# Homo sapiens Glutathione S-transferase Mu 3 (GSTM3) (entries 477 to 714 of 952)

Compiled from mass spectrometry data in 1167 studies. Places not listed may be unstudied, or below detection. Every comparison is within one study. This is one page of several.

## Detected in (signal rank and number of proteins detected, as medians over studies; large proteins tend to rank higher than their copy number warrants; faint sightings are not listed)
* lung tumor	no. 1700 of 4700 (5 studies, 1300 to 2200)
* alveoli	no. 900 of 1400 (1 study)
* Huh7 cells (Homo sapiens with MERS coronavirus)	no. 2000 of 6900 (1 study)
* Flp-In T-REx 293 cells	no. 2200 of 8300 (1 study)
* LNCaP-abl cells	no. 1000 of 1900 (1 study)
* bile	no. 1100 of 2000 (2 studies, 990 to 1200)
* bladder cancer cell lines	no. 1700 of 4900 (1 study)
* RERF-LC-KJ cells	no. 1400 of 3300 (1 study)
* giant cell tumor of bone cells	no. 2000 of 7000 (1 study)
* RKO cells	no. 1800 of 5600 (8 studies, middle half 1200 to 2000)
* oral squamous cell carcinoma tissue	no. 1000 of 1700 (1 study)
* PANC-1 and stellate cell co-culture	no. 1100 of 2200 (1 study)
* pelvis	no. 1800 of 5400 (1 study)
* myoblasts	no. 1300 of 2700 (2 studies, 1200 to 1300)
* A375 cells	no. 1900 of 5900 (14 studies, middle half 1700 to 2900)
* metastatic pancreatic ductal adenocarcinoma tumor	no. 2000 of 7000 (1 study)
* cardiac endothelial cells	no. 2300 of 8400 (1 study)
* AC16 cells (Homo sapiens with Severe acute respiratory syndrome coronavirus 2)	no. 1600 of 4400 (1 study)
* occipital artery	no. 1600 of 4200 (1 study)
* 92-1 cells	no. 1300 of 2900 (1 study)
* proximal colon	no. 970 of 1600 (1 study)
* SK-MEL-28 cells	no. 2600 of 11000 (1 study)
* kidney endothelial cells	no. 2300 of 8500 (1 study)
* HPAF-II cells	no. 1300 of 2700 (3 studies, 560 to 1600)
* U-87 MG cells	no. 1300 of 2500 (1 study)
* hepatocyte spheroids	no. 1500 of 3400 (2 studies, 1200 to 1700)
* Huh7 cells (Homo sapiens with Severe acute respiratory syndrome coronavirus 2)	no. 2200 of 7600 (1 study)
* OVCAR-3 cells	no. 2400 of 8700 (2 studies, 1100 to 3600)
* HEL cells	no. 1900 of 5500 (1 study)
* iPSC-derived neurons	no. 2100 of 6900 (5 studies, 640 to 5000)
* brain microvascular endothelial cells	no. 1800 of 4900 (5 studies, 1400 to 3000)
* pancreatic tumor epithelium	no. 1400 of 3200 (1 study)
* craniopharyngioma	no. 1500 of 3600 (1 study)
* urothelial cells (Homo sapiens with BK polyomavirus)	no. 2200 of 7500 (1 study)
* sonicate fluid	no. 1100 of 1900 (2 studies, 440 to 1800)
* SK-OV-3 cells	no. 1800 of 4900 (2 studies, 1600 to 2000)
* CD4+ T cells	no. 1900 of 5300 (2 studies, 1700 to 2000)
* distal colon	no. 1000 of 1600 (1 study)
* tonsil	no. 1600 of 3600 (2 studies, 770 to 2400)
* LS180 cells	no. 2700 of 11000 (1 study)
* hepatocytes	no. 1600 of 3800 (6 studies, 960 to 3000)
* urothelial cells	no. 2300 of 7500 (1 study)
* mesenchymal stem cells	no. 1800 of 4800 (4 studies, 1000 to 4000)
* vertebra	no. 2000 of 5700 (1 study)
* kidney tubules	no. 1900 of 5000 (1 study)
* H460 cells	no. 1800 of 4800 (2 studies, 980 to 2700)
* ovarian tumor	no. 2300 of 7300 (3 studies, 930 to 2300)
* adipose-derived stem cells	no. 1500 of 3100 (1 study)
* metastatic tumor	no. 1200 of 2100 (1 study)
* SUIT-2.028 cells	no. 1100 of 1700 (1 study)
* WaGa cells (Homo sapiens with Merkel cell polyomavirus)	no. 1800 of 4200 (1 study)
* HEK293A cells	no. 1800 of 4400 (1 study)
* SK-N-SH cells (Homo sapiens with Severe acute respiratory syndrome coronavirus 2)	no. 1900 of 4600 (1 study)
* honeycomb cyst airway	no. 1600 of 3500 (1 study)
* colorectal tumor	no. 1800 of 4000 (5 studies, 1200 to 3600)
* Merkel cell carcinoma xenograft tumor (Homo sapiens with Mus musculus)	no. 2900 of 11000 (1 study)
* liver sinusoidal endothelial cells	no. 2300 of 6800 (1 study)
* UPMD2 cells	no. 1600 of 3200 (1 study)
* VCaP cells	no. 2200 of 6300 (2 studies, 2000 to 2500)
* PSN1 cells	no. 2600 of 8900 (1 study)
* mural thrombus	no. 1200 of 1700 (1 study)
* SK-N-SH cells (Homo sapiens with West Nile virus)	no. 1600 of 3200 (1 study)
* conventional CD4+ T cells	no. 1500 of 3000 (1 study)
* Caco-2 cells	no. 1900 of 4500 (5 studies, 840 to 3100)
* trophoblast stem cells	no. 1900 of 4400 (1 study)
* SK-N-SH cells (Homo sapiens with Japanese encephalitis virus)	no. 1600 of 3200 (1 study)
* PeTa cells	no. 1700 of 3700 (1 study)
* lung endothelial cells	no. 2600 of 8500 (1 study)
* keratinocytes	no. 1900 of 4200 (3 studies, 1400 to 2300)
* nasal mucosa	no. 1800 of 4000 (1 study)
* fibroblasts (Homo sapiens with Human betaherpesvirus 5)	no. 2400 of 6900 (1 study)
* peripheral blood mononuclear cells	no. 2300 of 6300 (3 studies, 2100 to 4000)
* skull bone marrow	no. 1900 of 4300 (1 study)
* SK-N-SH cells	no. 1700 of 3300 (1 study)
* organotypic epidermis	no. 2500 of 6700 (1 study)
* bronchial epithelial cells	no. 2200 of 5500 (1 study)
* epithelium overlying fibroblastic foci	no. 1500 of 2500 (1 study)
* iPSC-derived astrocytes (Homo sapiens with JC polyomavirus)	no. 2700 of 7600 (1 study)
* neural stem cells	no. 2800 of 8400 (2 studies, 2000 to 3600)
* CaOV3 cells	no. 2200 of 5000 (1 study)
* bronchial epithelial cells (Homo sapiens with Severe acute respiratory syndrome-related coronavirus)	no. 2300 of 5400 (1 study)
* bile duct	no. 2100 of 4600 (1 study)
* OKF6/TERT1 cells	no. 2000 of 4100 (1 study)
* ERα-CALUX cells	no. 2100 of 4700 (1 study)
* A375R cells	no. 2300 of 5600 (1 study)
* MKL-1 cells (Homo sapiens with Merkel cell polyomavirus)	no. 2000 of 3900 (1 study)
* endothelial colony forming cells	no. 2900 of 8300 (1 study)
* OMM2.3 cells	no. 1800 of 3300 (1 study)
* cortical plate	no. 1600 of 2600 (1 study)
* HaCaT cells	no. 2900 of 8100 (2 studies, 2200 to 3600)
* pancreatic cancer cells	no. 2700 of 7000 (2 studies, 1700 to 3800)
* A549 cells (Homo sapiens with Influenza A virus)	no. 3000 of 8600 (3 studies, 2900 to 3300)
* LOUCY cells	no. 2000 of 3600 (1 study)
* iPSC-derived cardioids	no. 2200 of 4600 (1 study)
* N/TERT-1 keratinocytes	no. 2700 of 6900 (1 study)
* glioblastoma primary cells	no. 1800 of 3200 (1 study)
* NCI-H1650 cells	no. 1900 of 3300 (1 study)
* Hs 766T cells	no. 1600 of 2400 (2 studies, 1400 to 1800)
* induced hepatocytes	no. 2500 of 5900 (1 study)
* bronchial epithelial cells (Homo sapiens with Severe acute respiratory syndrome coronavirus 2)	no. 2400 of 5400 (1 study)
* BT-20 cells	no. 2100 of 4000 (1 study)
* CD3+ T cells	no. 1900 of 3100 (1 study)
* skin tumor	no. 2700 of 6500 (1 study)
* peripheral blood leukemia cells	no. 2500 of 5700 (2 studies, 2200 to 2900)
* A549 cells (Homo sapiens with Human adenovirus C serotype 5)	no. 2600 of 5600 (1 study)
* A549 cells (Homo sapiens with Simian adenovirus Y25 with Severe acute respiratory syndrome coronavirus 2)	no. 2700 of 6400 (1 study)
* H1299 cells	no. 2900 of 7300 (3 studies, 2300 to 3900)
* dermal microvascular endothelial cells	no. 2800 of 6700 (2 studies, 1400 to 4200)
* induced regulatory T cells	no. 2000 of 3500 (1 study)
* HGEK-16 gingival keratinocytes (Homo sapiens with Aggregatibacter aphrophilus)	no. 2000 of 3300 (1 study)
* HGEK-16 gingival keratinocytes (Homo sapiens with Aggregatibacter actinomycetemcomitans)	no. 2000 of 3300 (1 study)
* epithelial cells	no. 1900 of 2900 (1 study)
* microglia	no. 3000 of 7200 (1 study)
* iPSC-derived cardiac cells	no. 2900 of 6800 (1 study)
* primary hepatocytes	no. 2500 of 4900 (3 studies, 740 to 3000)
* A549 cells (Homo sapiens with Influenza B virus)	no. 2600 of 5300 (1 study)
* A549-ACE2 cells (Homo sapiens with Severe acute respiratory syndrome coronavirus 2)	no. 2700 of 5700 (2 studies, 1600 to 3900)
* A549 cells	no. 3000 of 7100 (16 studies, middle half 2700 to 3900)
* MelJuso cells	no. 2100 of 3400 (1 study)
* tumor	no. 2900 of 6200 (1 study)
* proximal tubular epithelial cells	no. 2900 of 6400 (1 study)
* NCI-H23 cells	no. 2900 of 6100 (2 studies, 1900 to 3800)
* luminal progenitor cells	no. 2800 of 5800 (1 study)
* A549-ACE2 cells	no. 2800 of 5700 (2 studies, 1500 to 4100)
* HGEK-16 gingival keratinocytes (Homo sapiens with Aggregatibacter aphrophilus with Aggregatibacter actinomycetemcomitans)	no. 2100 of 3300 (1 study)
* SKOV3-IP1 cells	no. 3000 of 6300 (1 study)
* regulatory T cells	no. 2100 of 3100 (1 study)
* AML cells	no. 3100 of 6600 (1 study)
* internal thoracic artery endothelial cells	no. 2100 of 3000 (1 study)
* 22Rv1 cells	no. 2700 of 5200 (7 studies, 170 to 4300)
* SK-MEL-147 cells	no. 3400 of 8000 (1 study)
* low-grade serous ovarian carcinoma cell lines	no. 2900 of 5500 (1 study)
* Huh7 cells (Homo sapiens with SARS coronavirus)	no. 3100 of 6500 (1 study)
* HAP1 cells	no. 3200 of 6600 (4 studies, 2300 to 4200)
* ECRF24 cells	no. 2300 of 3300 (1 study)
* HaCaT cells (Homo sapiens with Human alphaherpesvirus 1)	no. 3200 of 6600 (1 study)
* monocyte-derived macrophages	no. 3100 of 5800 (4 studies, 2200 to 3500)
* SU.86.86 cells	no. 3600 of 7900 (1 study)
* HPNE cells	no. 2900 of 4900 (1 study)
* QBI-293 cells	no. 3400 of 7000 (1 study)
* embryoid bodies	no. 3500 of 7200 (1 study)
* T cells	no. 2600 of 4000 (3 studies, 990 to 2800)
* Burkitt lymphoma tumor	no. 2900 of 4900 (1 study)
* Capan-2 cells	no. 2900 of 4900 (1 study)
* iPSC-derived macrophages	no. 3300 of 6400 (2 studies, 1500 to 5200)
* N/TERT keratinocytes	no. 2900 of 4700 (1 study)
* CD34+ hematopoietic stem/progenitor cells	no. 3500 of 7000 (1 study)
* rectal cancer	no. 2700 of 4000 (1 study)
* colorectal adenoma	no. 3100 of 5200 (2 studies, 3000 to 3200)
* K562 cells	no. 3700 of 7500 (6 studies, 2100 to 5400)
* CD34+ bone marrow cells	no. 2800 of 4100 (1 study)
* leukemic stem/progenitor cells	no. 3900 of 7800 (1 study)
* aortic smooth muscle cells	no. 3300 of 5300 (1 study)
* stem cell-derived cerebral organoids	no. 3400 of 5600 (1 study)
* RH36 cells	no. 3000 of 4300 (1 study)
* TIG-3 cells	no. 3700 of 6700 (1 study)
* NCI-H1568 cells	no. 3900 of 7200 (1 study)
* neutrophils	no. 3300 of 5000 (1 study)
* vertebra bone marrow	no. 3400 of 5400 (1 study)
* oral squamous cell carcinoma	no. 3200 of 4600 (1 study)
* skin organoid epidermis	no. 4000 of 7100 (1 study)
* CD4+ CAR-T cells	no. 3400 of 5100 (1 study)
* OCI-AML3 cells	no. 3700 of 6000 (1 study)
* NB4 cells	no. 3700 of 6000 (1 study)
* OCI-AML2 cells	no. 3700 of 6100 (1 study)
* embryonic stem cells	no. 4600 of 9000 (1 study)
* A549-hACE2 cells (Homo sapiens with Severe acute respiratory syndrome coronavirus 2)	no. 4000 of 6700 (1 study)
* A549-hACE2 cells	no. 4000 of 6700 (1 study)
* HUVEC-CS cells	no. 3900 of 5900 (1 study)
* NCI-H929 cells	no. 4700 of 8500 (1 study)
* OV81.2 cells	no. 4500 of 7200 (1 study)
* D283 Med cells	no. 5300 of 9600 (1 study)
* renal proximal tubular epithelial cells (Homo sapiens with BK polyomavirus)	no. 4700 of 7500 (1 study)
* renal proximal tubular epithelial cells	no. 4700 of 7500 (1 study)
* induced pluripotent stem cells	no. 4700 of 7600 (2 studies, 4500 to 4900)
* CD8+ CAR-T cells	no. 4400 of 6400 (1 study)
* SK-MEL-2 cells	no. 4600 of 6600 (1 study)
* MD55A3 cells	no. 5200 of 7700 (1 study)
* LP-1 cells	no. 5400 of 8100 (1 study)
* HCT116 cells	no. 6000 of 9900 (2 studies, 5300 to 6700)
* JJN-3 cells	no. 5800 of 8400 (1 study)
* 1321N1 cells	no. 6700 of 11000 (1 study)

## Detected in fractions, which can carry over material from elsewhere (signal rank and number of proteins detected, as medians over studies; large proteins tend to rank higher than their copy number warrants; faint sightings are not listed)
* LNCaP cells, extracellular vesicles	no. 110 of 3800 (1 study)
* spinal cord, synaptoneurosomes	no. 220 of 5500 (1 study)
* breast adipose tissue, extracellular vesicles	no. 160 of 2300 (1 study)
* retina, lysis buffer extract	no. 230 of 4400 (1 study)
* frontal cortex, sarkosyl-insoluble fraction	no. 160 of 2100 (1 study)
* MDA-MB-231 cells, cytosol	no. 270 of 4200 (1 study)
* skin, cellular extract	no. 180 of 1500 (1 study)
* THP-1 cells, culture medium	no. 210 of 2000 (1 study)
* PC-3 cells, extracellular vesicles	no. 290 of 3600 (1 study)
* HEK293F cells, cytoplasm	no. 380 of 5700 (1 study)
* angular gyrus, Sarkosyl-soluble fraction	no. 330 of 4000 (1 study)
* retina, extracellular vesicles	no. 180 of 1300 (1 study)
* white matter, extracellular vesicles	no. 310 of 3500 (1 study)
* urine, extracellular vesicles	no. 240 of 1700 (6 studies, 85 to 610)
* MEG-01 cells, secretome	no. 300 of 2300 (1 study)
* fibroblasts, cytosol	no. 480 of 6100 (1 study)
* SiHa cells, cytoplasm	no. 300 of 2200 (1 study)
* fibroblasts, cytosol (Homo sapiens with Murine respirovirus)	no. 520 of 5900 (1 study)
* brain microvessels, microvessels	no. 270 of 1600 (1 study)
* appendix, lysosome-enriched fraction	no. 320 of 2100 (1 study)
* virions (Human betaherpesvirus 5 with Homo sapiens)	no. 340 of 2300 (2 studies, 200 to 480)
* prefrontal cortex, large extracellular vesicles	no. 240 of 1100 (1 study)
* foreskin fibroblasts, cytoplasm	no. 570 of 5900 (1 study)
* brain white matter, myelin	no. 500 of 4600 (1 study)
* kidney tubulointerstitium, extracellular matrix-enriched fraction	no. 300 of 1500 (1 study)
* blood serum, depleted of abundant proteins	no. 270 of 1200 (1 study)
* retina, RIPA buffer extract	no. 540 of 4600 (1 study)
* frontal cortex, high-speed pellet	no. 260 of 1100 (1 study)
* IMR-90 cells, soluble fraction	no. 710 of 7100 (1 study)
* Jurkat cells, extracellular vesicles	no. 580 of 4600 (1 study)
* amniotic epithelial cells, culture medium	no. 260 of 890 (1 study)
* cerebral cortex, synaptoneurosomes	no. 640 of 5400 (1 study)
* substantia nigra, neuromelanin granules	no. 380 of 1800 (1 study)
* lung, soluble fraction	no. 440 of 2300 (1 study)
* MHCC97L cells, culture medium	no. 300 of 1100 (1 study)
* metastatic melanoma tissue, extracellular vesicles	no. 730 of 6000 (1 study)
* frontal cortex, aggregate-depleted supernatant	no. 370 of 1500 (1 study)
* Expi293F cells, extracellular vesicles	no. 510 of 2900 (1 study)
* MDA-MB-231 cells, sheddome supernatant	no. 460 of 2100 (1 study)
* HEK293 cells, cytosol	no. 670 of 3500 (1 study)
* HEK293F cells, cytosol	no. 620 of 2900 (1 study)
* MCF-7 cells, extracellular vesicles	no. 580 of 2400 (2 studies, 390 to 760)
* cerebral cortex, microvessels	no. 920 of 6100 (1 study)
* glomerulus, cellular fraction	no. 570 of 2300 (1 study)
* PANC-1 cells, extracellular vesicles	no. 600 of 2500 (1 study)
* brain, sarkosyl-insoluble fraction	no. 610 of 2500 (1 study)
* aorta, whole extract	no. 550 of 2000 (1 study)
* BEAS-2B cells, cytoplasm	no. 790 of 3800 (1 study)
* LAPC-4 cells, extracellular vesicles	no. 970 of 5600 (1 study)
* trophectoderm stem cells, extracellular vesicles	no. 640 of 2300 (1 study)
* SH-SY5Y cells, mitochondria	no. 740 of 3000 (1 study)
* HEK293 cells, soluble fraction	no. 920 of 4200 (1 study)
* myotubes, culture medium	no. 710 of 2500 (1 study)
* MDA-MB-231 cells, culture medium	no. 780 of 3000 (1 study)
* fetal cortex cerebroids, insoluble extracellular matrix fraction	no. 720 of 2500 (1 study)
* T128 cells, cell surface	no. 760 of 2800 (1 study)